# PF3D7_0213300 – Uncharacterized protein, Plasmodium falciparum

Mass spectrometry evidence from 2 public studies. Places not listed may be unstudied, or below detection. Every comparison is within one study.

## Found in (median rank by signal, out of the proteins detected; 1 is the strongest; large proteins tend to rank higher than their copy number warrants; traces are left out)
- gametocytes | rank 1500 of 4300 (1 study)
- cultured cells | rank 2400 of 4200 (1 study)
- asexual blood stage (Plasmodium falciparum with Homo sapiens) | rank 3000 of 5900 (1 study)

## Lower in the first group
- DPL deletion vs wild type, day 9 — Plasmodium falciparum IGP2 gametocytes in cultured human red blood cells — 1.7× (n=4)